# I79_006265 (Endonuclease domain-containing 1 protein) in Cricetulus griseus [G3H7D4]

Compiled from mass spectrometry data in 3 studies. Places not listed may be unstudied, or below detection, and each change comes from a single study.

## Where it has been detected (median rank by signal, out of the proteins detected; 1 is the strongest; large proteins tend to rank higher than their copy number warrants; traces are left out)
  CHO-K1GS cells	#660 of 4700 (1 study)
  CHO-K1 cells	#1100 of 5000 (2 studies, 740 to 1500)

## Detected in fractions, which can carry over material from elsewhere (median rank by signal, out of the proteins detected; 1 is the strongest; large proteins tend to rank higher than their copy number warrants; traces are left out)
  CHO cells, subcellular fractions pooled	#610 of 4600 (1 study)